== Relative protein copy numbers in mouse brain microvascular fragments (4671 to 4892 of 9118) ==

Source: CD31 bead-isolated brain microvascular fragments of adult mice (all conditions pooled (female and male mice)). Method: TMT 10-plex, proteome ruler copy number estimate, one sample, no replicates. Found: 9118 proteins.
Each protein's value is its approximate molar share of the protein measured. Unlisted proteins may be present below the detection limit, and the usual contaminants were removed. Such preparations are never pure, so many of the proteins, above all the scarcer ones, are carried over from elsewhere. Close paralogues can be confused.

- Srbd1 (S1 RNA binding domain 1); 10 ppm
- Larp1 (La ribonucleoprotein 1, translational regulator); 10 ppm
- Kcnip3 (Kv channel interacting protein 3, calsenilin); 10 ppm
- Ythdf3 (YTH domain-containing family protein 3); 10 ppm, usual location: cytoplasm and cytosol
- Man2c1 (mannosidase, alpha, class 2C, member 1); 10 ppm
- Alg1 (Chitobiosyldiphosphodolichol beta-mannosyltransferase); 10 ppm, usual location: endoplasmic reticulum
- Ntan1 (Protein N-terminal asparagine amidohydrolase); 10 ppm, usual location: cytoplasm
- Golga2 (golgi autoantigen, golgin subfamily a, 2); 10 ppm
- Ppp1r1b (Protein phosphatase 1 regulatory subunit 1B); 10 ppm, usual location: cytoplasm
- Pakap (PALM2-AKAP2 fusion protein); 10 ppm, usual location: apical cell membrane
- Sytl4 (Synaptotagmin-like protein 4); 10 ppm, usual location: membrane and cytoplasmic vesicle
- Tspan6 (tetraspanin 6); 10 ppm
- Eml3 (echinoderm microtubule associated protein like 3); 10 ppm
- Dffb (DNA fragmentation factor subunit beta); 10 ppm, usual location: cytoplasm and nucleus
- Ddx41 (Probable ATP-dependent RNA helicase DDX41); 10 ppm, usual location: nucleus and cytoplasm
- 5031439G07Rik (Uncharacterized protein KIAA0930 homolog); 10 ppm
- Rab3gap2 (RAB3 GTPase activating protein subunit 2); 10 ppm
- Slc25a10 (Mitochondrial dicarboxylate carrier); 10 ppm, usual location: mitochondrion
- Nop10 (H/ACA ribonucleoprotein complex subunit 3); 10 ppm, usual location: nucleus and nucleolus
- Vps13c (Intermembrane lipid transfer protein VPS13C); 10 ppm, usual location: mitochondrion and lipid droplet
- Ahsg (Alpha-2-HS-glycoprotein); 10 ppm, usual location: secreted
- Sys1 (Protein SYS1 homolog); 10 ppm, usual location: Golgi
- Ogfod3 (2-oxoglutarate and iron-dependent oxygenase domain-containing protein 3); 10 ppm, usual location: membrane
- Anks1b (ankyrin repeat and sterile alpha motif domain containing 1B); 10 ppm
- Rtl8b (retrotransposon Gag like 8B); 10 ppm
- Sec24d (Sec24 related gene family, member D (S. cerevisiae)); 10 ppm
- Ski (ski sarcoma viral oncogene homolog (avian)); 10 ppm
- Wrnip1 (ATPase WRNIP1); 10 ppm, usual location: nucleus and cytoplasm
- Sdhaf2 (Succinate dehydrogenase assembly factor 2, mitochondrial); 10 ppm, usual location: mitochondrion
- Akt3 (RAC-gamma serine/threonine-protein kinase); 10 ppm, usual location: nucleus and cytoplasm
- Smarcad1 (SWI/SNF-related matrix-associated actin-dependent regulator of chromatin subfamily A containing DEAD/H box 1); 10 ppm, usual location: nucleus and chromosome
- Alas1 (aminolevulinic acid synthase 1); 10 ppm
- Ppp2r5c (Serine/threonine-protein phosphatase 2A 56 kDa regulatory subunit gamma isoform); 10 ppm, usual location: nucleus and chromosome
- Syne3 (Nesprin-3); 10 ppm, usual location: nucleus and rough endoplasmic reticulum
- Zfp768 (zinc finger protein 768); 10 ppm
- Galnt1 (Polypeptide N-acetylgalactosaminyltransferase 1); 10 ppm, usual location: Golgi and secreted
- Slc1a5 (solute carrier family 1 (neutral amino acid transporter), member 5); 10 ppm
- Serinc3 (Serine incorporator 3); 10 ppm, usual location: cell membrane and Golgi
- Mtif2 (Translation initiation factor IF-2, mitochondrial); 10 ppm, usual location: mitochondrion
- Rpp30 (Ribonuclease P protein subunit p30); 10 ppm, usual location: nucleus and nucleolus
- Tcirg1 (T cell, immune regulator 1, ATPase, H+ transporting, lysosomal V0 protein A3); 10 ppm
- Qrich1 (glutamine-rich 1); 10 ppm
- Prrt2 (Proline-rich transmembrane protein 2); 10 ppm, usual location: cell membrane and presynaptic cell membrane
- Tesc (Calcineurin B homologous protein 3); 10 ppm, usual location: nucleus and cytoplasm
- Srpk2 (serine/arginine-rich protein specific kinase 2); 10 ppm
- Arl10 (ADP-ribosylation factor-like 10); 10 ppm
- Bicd2 (Protein bicaudal D homolog 2); 10 ppm, usual location: Golgi and cytoplasm
- Slc12a6 (Solute carrier family 12 member 6); 10 ppm, usual location: cell membrane and basolateral cell membrane
- Trmt13 (tRNA:m(4)X modification enzyme TRM13 homolog); 10 ppm
- Mrpl47 (Large ribosomal subunit protein uL29m); 10 ppm, usual location: mitochondrion
- Dennd11 (DENN domain-containing protein 11); 10 ppm
- Trim12c (tripartite motif-containing 12C); 10 ppm
- Tbc1d24 (TBC1 domain family member 24); 10 ppm, usual location: cell membrane and cytoplasm
- H3f3a (H3.3 histone A); 10 ppm
- Nnt (nicotinamide nucleotide transhydrogenase); 10 ppm
- Sharpin (Sharpin); 10 ppm, usual location: cytoplasm and cytosol
- Nsrp1 (Nuclear speckle splicing regulatory protein 1); 10 ppm, usual location: nucleus
- Hrc (histidine rich calcium binding protein); 10 ppm
- Slc30a10 (Calcium/manganese antiporter SLC30A10); 10 ppm, usual location: cell membrane and Golgi
- Ca1 (Carbonic anhydrase 1); 10 ppm, usual location: cytoplasm
- Borcs5 (BLOC-1-related complex subunit 5); 10 ppm, usual location: lysosome
- Zfp652 (zinc finger protein 652); 10 ppm
- Irf2bp2 (Interferon regulatory factor 2-binding protein 2); 10 ppm, usual location: cytoplasm and nucleus
- Trim56 (tripartite motif-containing 56); 10 ppm
- Tnip2 (TNFAIP3-interacting protein 2); 9.9 ppm, usual location: cytoplasm
- Cnnm2 (Metal transporter CNNM2); 9.9 ppm, usual location: cell membrane
- Shfl (Shiftless antiviral inhibitor of ribosomal frameshifting protein homolog); 9.9 ppm, usual location: cytoplasm and nucleus
- Rps27 (ribosomal protein S27); 9.9 ppm
- Med27 (Mediator of RNA polymerase II transcription subunit 27); 9.9 ppm, usual location: nucleus
- Mblac1 (Metallo-beta-lactamase domain-containing protein 1); 9.9 ppm, usual location: cytoplasm and cytosol
- Kcmf1 (potassium channel modulatory factor 1); 9.9 ppm
- Mcl1 (Induced myeloid leukemia cell differentiation protein Mcl-1 homolog); 9.9 ppm, usual location: membrane and cytoplasm
- Aatf (Protein AATF); 9.9 ppm, usual location: nucleus and nucleolus
- Cenpc (Centromere protein C); 9.9 ppm, usual location: nucleus and chromosome
- Smarcd1 (SWI/SNF-related matrix-associated actin-dependent regulator of chromatin subfamily D member 1); 9.9 ppm, usual location: nucleus
- Fuca1 (Tissue alpha-L-fucosidase); 9.9 ppm, usual location: lysosome
- Pdf (Peptide deformylase, mitochondrial); 9.9 ppm, usual location: mitochondrion
- Flnc (Filamin-C); 9.9 ppm, usual location: cytoplasm and membrane
- Rbm5 (RNA-binding protein 5); 9.9 ppm, usual location: nucleus
- Rnf214 (RING finger protein 214); 9.9 ppm
- Trpv2 (Transient receptor potential cation channel subfamily V member 2); 9.9 ppm, usual location: cell membrane and cytoplasm
- Fbxo7 (F-box only protein 7); 9.9 ppm, usual location: cytoplasm and nucleus
- Hdac10 (Polyamine deacetylase HDAC10); 9.8 ppm, usual location: cytoplasm and nucleus
- Sult1a1 (sulfotransferase family 1A, phenol-preferring, member 1); 9.8 ppm
- Gmeb1 (Glucocorticoid modulatory element-binding protein 1); 9.8 ppm, usual location: nucleus and cytoplasm
- Rpia (Ribose-5-phosphate isomerase); 9.8 ppm
- Cep135 (Centrosomal protein of 135 kDa); 9.8 ppm, usual location: cytoplasm and cytoskeleton
- Mrrf (Ribosome-recycling factor, mitochondrial); 9.8 ppm, usual location: mitochondrion
- Zfand6 (AN1-type zinc finger protein 6); 9.8 ppm, usual location: cytoplasm
- Pym1 (Partner of Y14 and mago); 9.8 ppm, usual location: cytoplasm and nucleus
- Dnttip1 (Deoxynucleotidyltransferase terminal-interacting protein 1); 9.8 ppm, usual location: nucleus
- Toe1 (Target of EGR1 protein 1); 9.8 ppm, usual location: nucleus and nucleolus
- Ntaq1 (Protein N-terminal glutamine amidohydrolase); 9.8 ppm, usual location: cytoplasm and cytosol
- Pafah2 (Platelet-activating factor acetylhydrolase 2, cytoplasmic); 9.8 ppm, usual location: cytoplasm and membrane
- Rpp40 (ribonuclease P 40 subunit); 9.8 ppm
- Snx29 (Sorting nexin-29); 9.8 ppm
- Pak1 (p21 (RAC1) activated kinase 1); 9.7 ppm
- Cyp4v2 (Cytochrome P450 4V2); 9.7 ppm, usual location: endoplasmic reticulum
- Skap2 (Src kinase-associated phosphoprotein 2); 9.7 ppm, usual location: cytoplasm
- Fkbp7 (Peptidyl-prolyl cis-trans isomerase FKBP7); 9.7 ppm, usual location: endoplasmic reticulum
- Gdap1 (Ganglioside-induced differentiation-associated protein 1); 9.7 ppm, usual location: mitochondrion and cytoplasm
- Antxr1 (anthrax toxin receptor 1); 9.7 ppm
- Asns (Asparagine synthetase [glutamine-hydrolyzing]); 9.7 ppm
- Elp2 (Elongator complex protein 2); 9.7 ppm, usual location: cytoplasm and nucleus
- Dnajb9 (DnaJ homolog subfamily B member 9); 9.7 ppm, usual location: endoplasmic reticulum
- Grk5 (G protein-coupled receptor kinase 5); 9.7 ppm, usual location: cytoplasm and nucleus
- Golga3 (golgi autoantigen, golgin subfamily a, 3); 9.7 ppm
- Slc15a4 (Solute carrier family 15 member 4); 9.7 ppm, usual location: lysosome and endosome membrane
- Mpdu1 (mannose-P-dolichol utilization defect 1); 9.7 ppm
- Brd4 (Bromodomain-containing protein 4); 9.7 ppm, usual location: nucleus and chromosome
- IntS13 (Integrator complex subunit 13); 9.7 ppm, usual location: nucleus and cytoplasm
- Rbck1 (RanBP-type and C3HC4-type zinc finger-containing protein 1); 9.6 ppm
- Rgs20 (regulator of G-protein signaling 20); 9.6 ppm
- Csf1r (Macrophage colony-stimulating factor 1 receptor); 9.6 ppm, usual location: cell membrane
- Lrrtm2 (Leucine-rich repeat transmembrane neuronal protein 2); 9.6 ppm, usual location: cell membrane and postsynaptic cell membrane
- Plekhm2 (pleckstrin homology domain containing, family M (with RUN domain) member 2); 9.6 ppm
- Tgfbr1 (TGF-beta receptor type-1); 9.6 ppm, usual location: cell membrane and cell junction
- Eny2 (ENY2 transcription and export complex 2 subunit); 9.6 ppm
- Znfx1 (NFX1-type zinc finger-containing protein 1); 9.6 ppm, usual location: mitochondrion and cytoplasm
- Men1 (multiple endocrine neoplasia 1); 9.6 ppm
- Casp12 (Caspase-12); 9.6 ppm
- Galns (N-acetylgalactosamine-6-sulfatase); 9.6 ppm, usual location: lysosome
- Mvk (Mevalonate kinase); 9.6 ppm, usual location: cytoplasm and peroxisome
- Ccnh (Cyclin-H); 9.6 ppm, usual location: nucleus
- Egln1 (Egl nine homolog 1); 9.6 ppm, usual location: cytoplasm and nucleus
- Wdr77 (Methylosome protein WDR77); 9.6 ppm, usual location: nucleus and cytoplasm
- Ascc1 (Activating signal cointegrator 1 complex subunit 1); 9.6 ppm, usual location: nucleus
- Rcbtb1 (regulator of chromosome condensation (RCC1) and BTB (POZ) domain containing protein 1); 9.6 ppm
- C130074G19Rik (Required for drug-induced death protein 1); 9.6 ppm, usual location: membrane
- Atxn1l (Ataxin-1-like); 9.5 ppm, usual location: nucleus and cell projection
- Cfap418 (Cilia- and flagella-associated protein 418); 9.5 ppm, usual location: cytoplasm and photoreceptor inner segment
- Map2k7 (Dual specificity mitogen-activated protein kinase kinase 7); 9.5 ppm, usual location: nucleus and cytoplasm
- Tgfb2 (Transforming growth factor beta-2 proprotein); 9.5 ppm, usual location: secreted and extracellular space
- Srrm2 (Serine/arginine repetitive matrix protein 2); 9.5 ppm, usual location: nucleus
- Map3k8 (Mitogen-activated protein kinase kinase kinase 8); 9.5 ppm, usual location: cytoplasm
- Thoc2 (THO complex subunit 2); 9.5 ppm, usual location: nucleus and cytoplasm
- Slc25a17 (Peroxisomal membrane protein PMP34); 9.5 ppm, usual location: cytoplasm and peroxisome
- Brd2 (Bromodomain-containing protein 2); 9.5 ppm, usual location: nucleus and chromosome
- Ints2 (Integrator complex subunit 2); 9.5 ppm, usual location: nucleus and cytoplasm
- Cd274 (Programmed cell death 1 ligand 1); 9.5 ppm, usual location: cell membrane and early endosome membrane
- Cfh (complement component factor h); 9.5 ppm
- Sbf1 (Myotubularin-related protein 5); 9.5 ppm, usual location: cytoplasm and perinuclear region
- Nsmce1 (Non-structural maintenance of chromosomes element 1 homolog); 9.4 ppm, usual location: nucleus and chromosome
- Tmem104 (transmembrane protein 104); 9.4 ppm
- Hdhd5 (Haloacid dehalogenase-like hydrolase domain-containing 5); 9.4 ppm
- Gcat (2-amino-3-ketobutyrate coenzyme A ligase, mitochondrial); 9.4 ppm, usual location: mitochondrion and nucleus
- Inpp5f (Phosphatidylinositide phosphatase SAC2); 9.4 ppm, usual location: membrane and clathrin-coated pit
- Fmnl1 (Formin-like protein 1); 9.4 ppm, usual location: cytoplasm and cell membrane
- Surf2 (Surfeit locus protein 2); 9.4 ppm
- Atp11b (Phospholipid-transporting ATPase IF); 9.4 ppm, usual location: recycling endosome membrane and early endosome
- Xrcc4 (X-ray repair complementing defective repair in Chinese hamster cells 4); 9.4 ppm
- Ints11 (integrator complex subunit 11); 9.4 ppm
- Slc25a18 (Mitochondrial glutamate carrier 2); 9.4 ppm, usual location: mitochondrion
- Med30 (Mediator of RNA polymerase II transcription subunit 30); 9.4 ppm, usual location: nucleus
- Erbin (Erbin); 9.4 ppm, usual location: cell junction and hemidesmosome
- Rapgef4 (Rap guanine nucleotide exchange factor 4); 9.4 ppm, usual location: cytoplasm and membrane
- Plch2 (phospholipase C, eta 2); 9.4 ppm
- Dcp1a (mRNA-decapping enzyme 1A); 9.4 ppm, usual location: cytoplasm and p-body
- Zfp41 (Zinc finger protein 41); 9.4 ppm, usual location: nucleus
- Grb14 (Growth factor receptor-bound protein 14); 9.4 ppm, usual location: cytoplasm and endosome membrane
- Bmp2k (BMP-2-inducible protein kinase); 9.3 ppm, usual location: nucleus
- Tbc1d10a (TBC1 domain family member 10A); 9.3 ppm, usual location: cell projection and microvillus
- Srek1 (Splicing regulatory glutamine/lysine-rich protein 1); 9.3 ppm, usual location: nucleus
- Dera (Deoxyribose-phosphate aldolase); 9.3 ppm, usual location: cytoplasm and cytoplasmic granule
- Tmem33 (transmembrane protein 33); 9.3 ppm
- Pag1 (Phosphoprotein associated with glycosphingolipid-enriched microdomains 1); 9.3 ppm, usual location: cell membrane
- Rad54l2 (RAD54 like 2 (S. cerevisiae)); 9.3 ppm
- Ap3s2 (AP-3 complex subunit sigma-2); 9.3 ppm, usual location: Golgi and cytoplasmic vesicle membrane
- Nelfcd (Negative elongation factor D); 9.3 ppm, usual location: nucleus
- Wdr47 (WD repeat-containing protein 47); 9.3 ppm, usual location: cytoplasm and cytoskeleton
- Stard4 (StAR-related lipid transfer (START) domain containing 4); 9.3 ppm
- Ston1 (Stonin-1); 9.3 ppm, usual location: cytoplasm and membrane
- Stxbp2 (Syntaxin-binding protein 2); 9.3 ppm
- Wasf3 (Actin-binding protein WASF3); 9.3 ppm, usual location: cytoplasm and cytoskeleton
- Tmub1 (transmembrane and ubiquitin-like domain containing 1); 9.3 ppm
- Acot8 (Acyl-coenzyme A thioesterase 8); 9.3 ppm, usual location: peroxisome
- Rasal1 (RasGAP-activating-like protein 1); 9.3 ppm
- Anapc10 (Anaphase-promoting complex subunit 10); 9.3 ppm
- Bpnt1 (3'(2'),5'-bisphosphate nucleotidase 1); 9.3 ppm
- Kat7 (Histone acetyltransferase KAT7); 9.3 ppm, usual location: nucleus and chromosome
- Prkd2 (Serine/threonine-protein kinase D2); 9.3 ppm, usual location: cytoplasm and cell membrane
- Pitpnc1 (Cytoplasmic phosphatidylinositol transfer protein 1); 9.3 ppm, usual location: cytoplasm and nucleus
- Rab3il1 (Guanine nucleotide exchange factor for Rab-3A); 9.2 ppm
- Eaf1 (ELL-associated factor 1); 9.2 ppm, usual location: nucleus and cajal body
- Ap5s1 (adaptor-related protein 5 complex, sigma 1 subunit); 9.2 ppm
- Arsa (Arylsulfatase A); 9.2 ppm, usual location: endoplasmic reticulum and lysosome
- Wdr91 (WD repeat-containing protein 91); 9.2 ppm, usual location: early endosome membrane and late endosome membrane
- Slc5a5 (solute carrier family 5 (sodium iodide symporter), member 5); 9.2 ppm
- Gnpat (Dihydroxyacetone phosphate acyltransferase); 9.2 ppm, usual location: peroxisome
- Extl3 (exostosin-like glycosyltransferase 3); 9.2 ppm
- Ackr3 (Atypical chemokine receptor 3); 9.2 ppm, usual location: cell membrane and early endosome
- Ofd1 (Centriole and centriolar satellite protein OFD1); 9.2 ppm, usual location: cytoplasm and cytoskeleton
- Ythdf2 (YTH domain-containing family protein 2); 9.2 ppm, usual location: cytoplasm and cytosol
- Cemip2 (Cell surface hyaluronidase); 9.2 ppm, usual location: cell membrane
- Fgf12 (fibroblast growth factor 12); 9.2 ppm
- Nod1 (Nucleotide-binding oligomerization domain-containing protein 1); 9.2 ppm, usual location: cell membrane and apical cell membrane
- Tle1 (transducin-like enhancer of split 1); 9.2 ppm
- Rrp9 (U3 small nucleolar RNA-interacting protein 2); 9.1 ppm, usual location: nucleus and nucleolus
- Serpinb9d (serine (or cysteine) peptidase inhibitor, clade B, member 9d); 9.1 ppm
- Gprasp3 (G protein-coupled receptor associated sorting protein 3); 9.1 ppm, usual location: cytoplasm and nucleus
- Rfc3 (Replication factor C subunit 3); 9.1 ppm, usual location: nucleus
- Znf148 (Zinc finger protein 148); 9.1 ppm, usual location: nucleus
- Rbmx2 (RNA-binding motif protein, X-linked 2); 9.1 ppm, usual location: nucleus
- Coq3 (Ubiquinone biosynthesis O-methyltransferase, mitochondrial); 9.1 ppm, usual location: mitochondrion
- Mthfsd (methenyltetrahydrofolate synthetase domain containing); 9.1 ppm
- Gad1 (Glutamate decarboxylase 1); 9.1 ppm
- D3Ertd751e (UPF0462 protein C4orf33 homolog); 9.1 ppm
- Nt5dc2 (5'-nucleotidase domain containing 2); 9.1 ppm
- Zfyve21 (Zinc finger FYVE domain-containing protein 21); 9.1 ppm, usual location: cell junction and focal adhesion
- Abca1 (Phospholipid-transporting ATPase ABCA1); 9.1 ppm, usual location: cell membrane and endosome
- Slc16a10 (Monocarboxylate transporter 10); 9.1 ppm, usual location: cell membrane and basolateral cell membrane
- Vdac2 (voltage-dependent anion channel 2); 9.1 ppm
- Rnf121 (ring finger protein 121); 9.1 ppm
- Xpr1 (xenotropic and polytropic retrovirus receptor 1); 9 ppm
- Ifnar1 (Interferon alpha/beta receptor 1); 9 ppm, usual location: cell membrane and late endosome
- Prex1 (Phosphatidylinositol 3,4,5-trisphosphate-dependent Rac exchanger 1 protein); 9 ppm, usual location: cytoplasm and cytosol
- Rgs6 (regulator of G-protein signaling 6); 9 ppm
- Fermt2 (fermitin family member 2); 9 ppm
- Tmem223 (Transmembrane protein 223); 9 ppm, usual location: mitochondrion
- Sgtb (small glutamine-rich tetratricopeptide repeat (TPR)-containing, beta); 9 ppm
- Tbc1d1 (TBC1 domain family member 1); 9 ppm, usual location: nucleus
- Mycbp (c-Myc-binding protein); 9 ppm, usual location: cytoplasm and nucleus